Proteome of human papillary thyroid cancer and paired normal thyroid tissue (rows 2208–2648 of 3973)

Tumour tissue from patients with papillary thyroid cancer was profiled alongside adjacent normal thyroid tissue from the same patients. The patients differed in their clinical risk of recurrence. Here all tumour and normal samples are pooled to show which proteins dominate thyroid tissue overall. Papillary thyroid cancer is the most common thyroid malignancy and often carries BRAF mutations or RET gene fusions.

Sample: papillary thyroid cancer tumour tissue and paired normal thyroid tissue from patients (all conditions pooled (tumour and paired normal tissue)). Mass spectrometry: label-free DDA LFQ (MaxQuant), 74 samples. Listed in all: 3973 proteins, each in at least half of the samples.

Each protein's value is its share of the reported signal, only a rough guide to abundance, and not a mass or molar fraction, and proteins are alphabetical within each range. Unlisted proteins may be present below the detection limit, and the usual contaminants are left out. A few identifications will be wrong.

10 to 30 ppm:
  AAMDC
  AARS2
  ABCB7
  ABCD3
  ABCF3
  ABHD16A
  ACADL
  ACAP2
  ACE
  ACOX1
  ACP6
  ACYP1
  ADAM10
  ADRM1
  AGA
  AHNAK2
  AHSP
  AIDA
  ALG2
  ALG5
  ALOX15B
  ANG
  AP1M2
  AP3M1
  APOL1
  ARFGEF1
  ARHGAP17
  ARHGEF7
  ARMCX3
  ARSA
  ATP6AP1
  ATP6V0A1
  ATP6V0D1
  ATP8A1
  ATXN10
  ATXN2L
  BAG3
  BAG5
  BAG6
  BAX
  BCKDHB
  BID
  BOLA2
  BRK1
  C2
  C6
  C8B
  C8orf82
  CA4
  CBR4
  CCAR1
  CCDC102A
  CCDC22
  CCDC47
  CCDC88B
  CCDC90B
  CD151
  CD163
  CD9
  CDK11B/CDK11A
  CEP290
  CES1
  CFD
  CHI3L1
  CHMP1A
  CHMP4A
  CISD2
  COG2
  COL6A6
  COLGALT1
  COPS3
  CPA3
  CPB2
  CRABP2
  CREB1
  CRK
  CSNK2A2
  CSNK2B
  CTPS2
  CTSL
  CUL1
  CUL5
  CYBB
  CYP2S1
  DCPS
  DDR1
  DDRGK1
  DDX21
  DDX60
  DHX30
  DMD
  DNAJC11
  DPM3
  DPYD
  DRG2
  DTNA
  DUOX1
  DYNLT1
  EDC4
  EIF1AX
  EIF3K
  EIF5B
  ELANE
  ELMOD2
  EMC2
  EMC7
  EML1
  ENAH
  ENG
  ENOSF1
  EPS15L1
  EPS8
  ERAP2
  ERLEC1
  ETFDH
  EXOC3
  EXOC5
  EXOC8
  FADD
  FCSK
  FGL2
  FHL2
  FMNL1
  FMNL2
  FNBP1
  FNTA
  FRAS1
  FTO
  FUNDC2
  GALNT7
  GALT
  GAPVD1
  GBP2
  GCHFR
  GCSH
  GGA2
  GIMAP4
  GIT2
  GNAQ
  GNL1
  GOLM1
  GORASP2
  GOSR2
  GSDMD
  GUK1
  HBS1L
  HCLS1
  HEATR1
  HERC4
  HGD
  HK2
  HLA-DPA1
  HMBS
  HMGA2
  HOOK3
  HOPX
  HSPA2
  HTATIP2
  HTRA2
  HTT
  IFT25
  IGF2BP2
  IGF2BP3
  IGFBP7
  IGHV5-10-1
  IGKV2-24/IGKV2D-24
  ISOC1
  IST1
  ITGAM
  ITGB6
  ITIH3
  ITSN2
  KIF13B
  KPNA3
  LAMP2
  LARP1
  LCLAT1
  LCMT1
  LLGL2
  LNPEP
  LSM6
  LY75
  LYN
  LZIC
  M6PR
  MAPK13
  MAPK3
  MAPKAPK3
  MAPRE2
  MBNL1
  MCEE
  MCM3
  ME1
  MECR
  MET
  MFAP5
  MICOS13
  MMAB
  MMRN2
  MPC2
  MPDU1
  MRPL1
  MRPL11
  MRPL13
  MRPL21
  MRPL37
  MRPL49
  MRPL53
  MRPS22
  MRPS27
  MRPS7
  MRPS9
  MRTO4
  MTR
  MTX1
  MX1
  MYBBP1A
  MYH1
  MYL4
  MYO1F
  MYO5A
  MYO5B
  NAA15
  NADK2
  NAE1
  NAGA
  NAPG
  NCBP1
  NCEH1
  NCSTN
  NDUFA12
  NDUFA2
  NDUFB1
  NDUFB3
  NDUFB4
  NDUFS7
  NEXN
  NF1
  NFIB
  NFIC
  NFKB2
  NFS1
  NLRX1
  NOL3
  NPTN
  NQO1
  NSUN2
  NT5DC2
  NUDT2
  NUP133
  NUP160
  NUP205
  NUP54
  NUP98
  OCLN
  ODR4
  OGDHL
  OGT
  OSBP
  PACS1
  PACSIN3
  PAK1
  PALM2AKAP2
  PAPLN
  PARN
  PARP9
  PAWR
  PAXX
  PCBD1
  PCYT1A
  PDAP1
  PDE12
  PDE4DIP
  PDGFRB
  PDLIM4
  PDP1
  PDPR
  PDS5B
  PDXDC1
  PECR
  PFDN2
  PGM2L1
  PGM5
  PGP
  PHKA1
  PI4K2A
  PIN4
  PIP4K2A
  PIP4K2C
  PLBD1
  PLEK
  PLRG1
  PLTP
  PLXDC2
  PMPCA
  PMPCB
  PODXL
  PPFIBP1
  PPID
  PPIH
  PPM1B
  PPP2R5D
  PPP2R5E
  PREB
  PRKAR2B
  PRMT5
  PRPF4
  PRUNE1
  PRXL2B
  PSMB5
  PSMD10
  PSPH
  PTPRC
  PTRH2
  PUDP
  PXDN
  QNG1
  RAB13
  RAB23
  RAB31
  RAD21
  RAI14
  RAP1B/RAP1BL
  RAP1GDS1
  RCN2
  RDH13
  RHOT1
  RIC8A
  RMDN3
  RNF170
  RPE
  RPS6KA1
  RRAGA/RRAGB
  RRP12
  RSL1D1
  SAA4
  SAFB
  SCAMP4
  SCLY
  SCRIB
  SCYL2
  SEC24A
  SEC62
  SELENOF
  SELENOM
  SEPTIN10
  SERPINA6
  SERPINA7
  SERPINE2
  SIN3A
  SIRT2
  SLC27A6
  SLC30A9
  SLC44A1
  SLC67A1
  SLCO2A1
  SLIRP
  SLTM
  SMAD2
  SMARCE1
  SMCHD1
  SNCG
  SNRPA
  SNW1
  SNX27
  SNX4
  SNX9
  SON
  SORBS3
  SORL1
  SPATS2L
  SRC
  SRP54
  SRPRB
  SRSF10/SRSF12
  SRSF2/SRSF8
  STARD10
  STAU1
  STMN2
  STRN
  STRN3
  STUB1
  STX4
  STXBP1
  STXBP2
  SUPT5H
  SYNE1
  SYNGR2
  TATDN1
  TBC1D15
  TBC1D9B
  TCEA1
  TCERG1
  TCOF1
  TGFB1I1
  TGOLN2
  THBS4
  THOP1
  THSD4
  TIMM10
  TIPRL
  TMA7
  TMED1
  TMEM38A
  TMEM65
  TNKS1BP1
  TNPO3
  TNS3
  TP53BP1
  TPRKB
  TRADD
  TRIM2
  TRIP11
  TRNT1
  TTC38
  TUBG1/TUBG2
  TUBGCP3
  TXLNA
  UBA5
  UBQLN2
  UBQLN4
  UBR3
  UBXN6
  UCHL5
  UNC45A
  UQCRQ
  USP10
  USP15
  VAC14
  VPS25
  VPS4B
  VTA1
  VWA5A
  WASF2
  WDR37
  WDR5
  WDR77
  WFS1
  YARS2
  YTHDF3/YTHDF1
  ZNF185